Os05g0400800 – Os05g0400800 protein, Oryza sativa [A0A0P0WM04]

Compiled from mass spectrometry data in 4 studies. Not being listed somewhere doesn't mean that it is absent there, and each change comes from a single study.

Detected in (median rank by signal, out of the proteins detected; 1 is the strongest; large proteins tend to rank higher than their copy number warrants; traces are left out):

* leaf  #2700 of 7800 (3 studies, 1900 to 4600)
* seed  #2900 of 6000 (1 study)
* shoot (Oryza sativa with Rhizoctonia solani)  #2600 of 4300 (1 study)
* shoot  #2800 of 4300 (1 study)

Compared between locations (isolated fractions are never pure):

* Oryza sativa | seed vs leaf | 1.8-fold lower (n=3)